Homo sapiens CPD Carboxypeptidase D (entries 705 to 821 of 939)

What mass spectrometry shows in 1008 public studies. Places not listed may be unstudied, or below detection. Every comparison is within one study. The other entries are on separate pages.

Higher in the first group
  day 2 vs day 0 of neuronal differentiation [H9 human embryonic stem cells differentiating into induced neurons by NGN2 induction]: 1.3x (n=2)
  day 4 vs day 0 of neuronal differentiation [H9 human embryonic stem cells differentiating into induced neurons by NGN2 induction]: 1.4x (n=2)
  9 days of differentiation vs undifferentiated iPSCs [human iPSC-derived NGN2-induced glial-free excitatory neurons (igNeurons) differentiated from iPSCs]: 1.8x (n=3)
  day 40 neurons vs undifferentiated iPSCs [human iPSC-derived NGN2-induced glial-free excitatory neurons (igNeurons) differentiated from iPSCs]: 1.6x (n=3)
  JC polyomavirus infection (day 14) vs mock infection [small extracellular vesicles from the supernatant of human iPSC-derived astrocytes]: 2.1x (n=4)
  JC polyomavirus infection (day 21) vs mock infection [small extracellular vesicles from the supernatant of human iPSC-derived astrocytes]: 2.5x (n=4)
  JC polyomavirus infection (day 28) vs mock infection [small extracellular vesicles from the supernatant of human iPSC-derived astrocytes]: 2.3x (n=4)
  day 5 vs day 3 of doxycycline-induced NGN3 differentiation [human NGN3-inducible iPSC-derived neurons (NGN3m line) differentiated in culture]: 1.7x (n=3)
  day 11 of differentiation vs day 0 iPSCs [human Ff-I01 iPSCs differentiated into hepatocyte-like cells in 2D culture]: 1.8x (n=3)
  day 13 of differentiation vs day 0 iPSCs [human Ff-I01 iPSCs differentiated into hepatocyte-like cells in 2D culture]: 3.4x (n=3)
  day 17 of differentiation vs day 0 iPSCs [human Ff-I01 iPSCs differentiated into hepatocyte-like cells in 2D culture]: 4.8x (n=2)
  day 21 of differentiation vs day 0 iPSCs [human Ff-I01 iPSCs differentiated into hepatocyte-like cells in 2D culture]: 2.8x (n=3)
  PMA vs untreated, in SNORD127-inactivated cells [human K562 cells with SNORD127 gene inactivated]: 2.3x (n=3)
  PMA vs untreated, in SNORD98-inactivated cells [human K562 cells with SNORD98 gene inactivated]: 1.7x (n=4)
  PMA vs untreated, in SNORD91A-inactivated cells [human K562 cells with SNORD91A gene inactivated]: 1.8x (n=4)
  ATP6V1E1 knockdown vs non-targeting control [lysosomes isolated by Lyso-IP from human K562 CRISPRi cells (total lysosomal extract)]: 2x (n=3)
  50 µM forskolin (24 h) vs ethanol solvent control [human KGN granulosa tumor cells]: 1.7x (n=3)
  hepatocellular carcinoma tumor vs adjacent non-tumor tissue [liver tissue from patients with hepatocellular carcinoma]: 6.3x (n=124)
  hepatocellular carcinoma tumor vs matched adjacent non-tumor tissue [liver tissue of hepatocellular carcinoma patients]: 6.7x (n=8)
  lymphocyte-rich hepatocellular carcinoma vs adjacent normal tissue [formalin-fixed paraffin-embedded liver tissue from patients with hepatocellular carcinoma]: 1.9x (n=13)
  hepatocellular carcinoma tumor vs adjacent non-tumorous liver [immune cell-depleted cell pellets (tumor, hepatocyte and stromal cells) from liver tissue of patients with hepatocellular carcinoma]: 2.8x (n=29)
  LNCaP prostate cancer cells vs benign RWPE-1 cells, both in MEM [human LNCaP prostate cancer cells vs human RWPE-1 benign prostate epithelial cells]: 1.7x (n=3)
  day 15 of differentiation vs day 0, wild type [human LUHMES cells differentiated towards neurons in culture]: 1.9x (n=3)
  lung tumor vs normal tumor-adjacent tissue [lung tissue of non-small cell lung cancer patients]: 1.7x (n=25)
  lung adenocarcinoma vs squamous cell carcinoma [formalin-fixed paraffin-embedded non-small cell lung cancer tissue]: 3.6x (n=14)
  cisplatin-resistant vs cisplatin-sensitive [human MDA-MB-231 triple-negative breast cancer cells]: 2x (n=3)
  palbociclib (7 days) vs DMSO, in serum-containing medium [human MDA-MB-231 breast cancer cells]: 1.5x (n=2)
  palbociclib (7 days) vs DMSO, serum-free medium for the last 24 h [human MDA-MB-231 breast cancer cells]: 1.5x (n=3)
  MDA-MB-231 triple-negative breast cancer cells vs non-tumorigenic MCF-10A cells [human MDA-MB-231 breast cancer cells vs human MCF-10A breast epithelial cells]: 3x (n=9)
  radioresistant vs parental (radiosensitive) [human MDA-MB-231 triple-negative breast cancer cells]: 1.7x (n=3)
  CAF-induced MDSC vs immature dendritic cells [monocyte-derived myeloid cells from healthy human blood donors]: 3.4x (n=3)
  EZH2 inhibitor vs DMSO [human OCI-Ly18 diffuse large B cell lymphoma cells]: 2x (n=4)
  DOT1L inhibitor plus EZH2 inhibitor vs DMSO [human OCI-Ly18 diffuse large B cell lymphoma cells]: 1.8x (n=4)
  EZH2 inhibitor vs DMSO [human OCI-Ly7 diffuse large B cell lymphoma cells]: 1.8x (n=4)
  EZH2 inhibitor vs DMSO [human OCI-Ly8 diffuse large B cell lymphoma cells]: 2.1x (n=4)
  DOT1L inhibitor plus EZH2 inhibitor vs DMSO [human OCI-Ly8 diffuse large B cell lymphoma cells]: 2.8x (n=4)
  RMC-7977 (168 h) vs DMSO [human PANC-1 pancreatic cancer cells]: 1.5x (n=3)
  500 nM brequinar (7 days) vs DMSO [human PaTu-8902 pancreatic cancer cells]: 1.5x (n=3)
  5 uM brequinar (7 days) vs DMSO [human PaTu-8902 pancreatic cancer cells]: 1.4x (n=3)
  500 nM brequinar (24 h) vs DMSO [human PaTu-8988T pancreatic cancer cells]: 1.4x (n=3)
  5 uM brequinar (24 h) vs DMSO [human PaTu-8988T pancreatic cancer cells]: 1.4x (n=3)
  48 h after enzymatic dissociation vs undissociated monolayer [human induced pluripotent stem cell-derived retinal pigment epithelium monolayers]: 1.5x (n=3)
  palbociclib 6 days vs 2 days [human RPE1 cells arrested in G1 with palbociclib]: 1.3x (n=3)
  FLCN knockout vs FLCN wild-type [human RPTEC/TERT1 renal proximal tubular epithelial cells]: 2.7x (n=3)
  differentiated vs undifferentiated, wild type [human SH-SY5Y neuroblastoma cells]: 1.9x (n=3)
  retinoic acid in 10% FBS for 6 days vs undifferentiated [human SH-SY5Y neuroblastoma cells]: 1.7x (n=3)
  retinoic acid in 3% FBS for 6 days vs undifferentiated [human SH-SY5Y neuroblastoma cells]: 1.8x (n=3)
  differentiation for 10 days vs undifferentiated, wild type [human SH-SY5Y neuroblastoma cells]: 1.7x (n=3)
  EZH2 inhibitor vs DMSO [human SU-DHL-6 diffuse large B cell lymphoma cells]: 1.8x (n=4)
  DOT1L inhibitor plus EZH2 inhibitor vs DMSO [human SU-DHL-6 diffuse large B cell lymphoma cells]: 1.7x (n=4)
  TNF plus cycloheximide (4 h) vs before treatment [culture supernatant of human THP-1 cells]: 6.2x (n=4)
  TNF plus cycloheximide (24 h) vs before treatment [culture supernatant of human THP-1 cells]: 5.6x (n=4)
  2% DMSO vs N2B27 medium without DMSO [human naive pluripotent stem cells differentiated in 2D culture toward trophectoderm]: 2.8x
  CKD stage 5 vs healthy controls [urine of adult people]: 3.9x (n=6)
  CKD stage 5 vs CKD stage 1 [urine of adult people]: 4.4x (n=9)

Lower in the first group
  PeS-9 (4 µM, 48 h) vs DMSO vehicle [human 22Rv1 prostate cancer cells]: 2x (n=3)
  auranofin vs untreated control [human A375 melanoma cells]: 1.5x (n=3)
  A922500 (DGAT1 inhibitor, 72 h) vs untreated [human A375 melanoma cells]: 1.5x (n=3)
  PR8 virus with NS1 F103/M106 infection vs mock [human A549 cells]: 1.5x (n=6)
  tubercidin vs DMSO, SARS-CoV infected [human A549-ACE2 cells]: 1.6x (n=4)
  tubercidin vs DMSO, SARS-CoV-2 infected [human A549-ACE2 cells]: 1.6x (n=4)
  SARS-CoV-2 infection (24 h) vs uninfected [human A549-ACE2 cells]: 1.3x (n=2)
  osteogenic induction for 14 days vs growth medium (day 0), mock control cells [human ASC/TERT1 adipose-derived mesenchymal stem cells carrying an empty vector]: 1.6x (n=3)
  interferon-gamma vs untreated [immortalized fetal human astrocytes (SV40)]: 1.8x (n=3)
  prototypic OROV BeAn infection vs mock [brain organoids derived from human induced pluripotent stem cells]: 1.9x (n=3)
  novel reassortant OROV infection vs mock [brain organoids derived from human induced pluripotent stem cells]: 2.1x (n=3)
  BT-549 triple-negative breast cancer cells vs non-tumorigenic MCF-10A cells [human BT-549 breast cancer cells vs human MCF-10A breast epithelial cells]: 3.7x (n=9)
  RS-35d (20 µM, 24 h) vs DMSO vehicle [human BxPC-3 pancreatic ductal adenocarcinoma cells]: quantified only in Control (n=3)
  SARS-CoV-2 infection (24 h) vs mock [human Calu-3 cells]: 1.5x (n=3)
  alpha variant SARS-CoV-2 (3 days) vs not infected [human Calu-3 lung adenocarcinoma cells]: 1.3x (n=3)
  ancestral SARS-CoV-2 (7 days) vs UV-inactivated ancestral virus [human Calu-3 lung adenocarcinoma cells]: 1.3x (n=3)
  ancestral SARS-CoV-2 (7 days) vs not infected [human Calu-3 lung adenocarcinoma cells]: 1.3x (n=3)
  alpha variant SARS-CoV-2 (7 days) vs not infected [human Calu-3 lung adenocarcinoma cells]: 1.6x (n=3)
  hESC-macrophage engraftment vs no macrophages, day 3 [engineered cardiac microtissues from human embryonic stem cell-derived cardiomyocytes and fibroblasts]: 1.5x (n=7)
  day 70 vs day 0 of differentiation [human cerebral organoids derived from stem cells]: 1.4x (n=4)
  day 120 vs day 0 of differentiation [human cerebral organoids derived from stem cells]: 1.4x (n=4)
  subarachnoid hemorrhage vs control [cerebrospinal fluid from human patients]: 1.5x (n=4)
  cortical organoids (IDMA medium) vs undifferentiated iPSCs [10-week cortical organoids differentiated from human induced pluripotent stem cells vs human induced pluripotent stem cells (UCLiOO017-A-1 line)]: 2x (n=3)
  cortical organoids (BrainPhys medium) vs undifferentiated iPSCs [10-week cortical organoids differentiated from human induced pluripotent stem cells vs human induced pluripotent stem cells (UCLiOO017-A-1 line)]: 3.3x (n=3)
  STOML2 knockout vs wild type [mitochondria isolated from cultured human cells]: 1.5x (n=3)
  DTT vs untreated [human dermal fibroblasts]: 2.8x (n=3)
  DTT vs no DTT, both with PDGF [human dermal fibroblasts]: 2.8x (n=3)
  90 days of differentiation vs undifferentiated stem cells [human neocortex-derived neuroepithelial stem cell cultures]: 1.8x (n=3)
  polychromatophilic stage vs late basophilic stage [FACS-sorted erythroid cells from in vitro differentiation of human CD34+ hematopoietic stem and progenitor cells]: 2.1x (n=4)
  invasive carcinoma vs FOXJ1-negative epithelium [laser-microdissected epithelial cells from human fallopian tube lesions and high-grade serous carcinoma]: 1.5x (n=6)
  HSV-1 infection 36 h vs 0 h [human gingival fibroblasts cultured in vitro]: 2x (n=3)
  HSV-1 infection 48 h vs 0 h [human gingival fibroblasts cultured in vitro]: 1.5x (n=3)
  HSV-1 infection 72 h vs 0 h [human gingival fibroblasts cultured in vitro]: 1.6x (n=3)
  TGFB1 (10 ng/mL, 48 h) vs untreated [human HCCLM3 hepatocellular carcinoma cells]: 1.8x (n=3)
  20 µM berberine vs DMSO control [human HCT116 colon cancer cells]: 3.9x (n=3, technical repeats)
  40 µM berberine vs DMSO control [human HCT116 colon cancer cells]: 2.2x (n=3, technical repeats)
  COX6B1 knockout vs wild type [human HEK293 cells]: 1.7x (n=3)
  hypoxia (1% O2, 1 week) vs normoxia (21% O2) [human HEK293 wild-type cells]: 2.2x (n=3)
  low-dose deoxynivalenol vs DMSO vehicle [differentiated human HepaRG hepatocyte-like cells]: 2.6x (n=4)
  middle-dose deoxynivalenol vs DMSO vehicle [differentiated human HepaRG hepatocyte-like cells]: 2.3x (n=4)
  high-dose deoxynivalenol vs DMSO vehicle [differentiated human HepaRG hepatocyte-like cells]: 1.6x (n=4)
  HNF4A DNA-binding domain deletion vs wild type, at day 9 [hepatic progenitor cells (day 9 of differentiation) derived from human embryonic stem cells]: 2.6x (n=4)
  HNF4A DNA-binding domain deletion vs wild type, at day 16 [immature hepatocytes (day 16 of differentiation) derived from human embryonic stem cells]: 2.9x (n=4)
  HCMV infection (48 h) vs mock, in ZAP knockout cells [human HFF-1 foreskin fibroblasts]: 1.6x (n=4)
  HCMV infection (72 h) vs mock, in ZAP knockout cells [human HFF-1 foreskin fibroblasts]: 1.6x (n=4)
  vaccinia virus 18 h vs 18 h mock [human HFFF-TERT fibroblasts]: 1.4x (n=3)
  MVA infection (8 h) vs mock-infected [human HFFF-TERT telomerase-immortalised foreskin fibroblasts]: 1.6x (n=2)
  MVA infection (12 h) vs mock-infected [human HFFF-TERT telomerase-immortalised foreskin fibroblasts]: 2.1x (n=2)
  MVA infection (18 h) vs mock-infected [human HFFF-TERT telomerase-immortalised foreskin fibroblasts]: 2x (n=2)
  MVA infection with cytosine arabinoside (18 h) vs mock-infected [human HFFF-TERT telomerase-immortalised foreskin fibroblasts]: 1.7x (n=2)
  hydrogen peroxide (2 h, lysed 24 h later) vs untreated [proliferative early-passage human IMR90 lung fibroblasts]: 1.8x (n=3)
  day 8 vs day 0 of neuronal differentiation [H9 human embryonic stem cells differentiating into induced neurons by NGN2 induction]: 1.4x (n=2)
  day 12 vs day 0 of neuronal differentiation [H9 human embryonic stem cells differentiating into induced neurons by NGN2 induction]: 1.4x (n=2)
  10 nM obatoclax (24 h) vs DMSO, in P525L mutant FUS-eGFP neurons [iPSC-derived neurons expressing FUS-eGFP]: 1.5x
  day 1 vs day 0 of doxycycline-induced NGN3 differentiation [human NGN3-inducible iPSC-derived neurons (NGN3m line) differentiated in culture]: 1.8x (n=3)
  day 3 vs day 0 of doxycycline-induced NGN3 differentiation [human NGN3-inducible iPSC-derived neurons (NGN3m line) differentiated in culture]: 2.3x (n=3)
  day 4 of differentiation vs day 0 iPSCs [human Ff-I01 iPSCs differentiated into hepatocyte-like cells in 2D culture]: 1.5x (n=2)
  apical-out suspension culture vs Matrigel culture, both in differentiation medium for 6 days [human jejunal enteroids derived from adult stem cells]: 2.1x (n=4)
  day 34 vs day 22 of differentiation [kidney organoids differentiated from human induced pluripotent stem cells]: 2.2x (n=3)
  MALAT1 knockdown vs negative control [human LM3 hepatocellular carcinoma cells]: 1.7x (n=3)
  long-term estrogen-deprived (LTED) vs parental, both serum-starved and unstimulated [human MCF7 breast cancer cells]: 2.3x (n=3)
  long-term estrogen-deprived (LTED) cells in their own estrogen-free medium vs parental cells in normal medium [human MCF7 breast cancer cells]: 1.8x (n=3)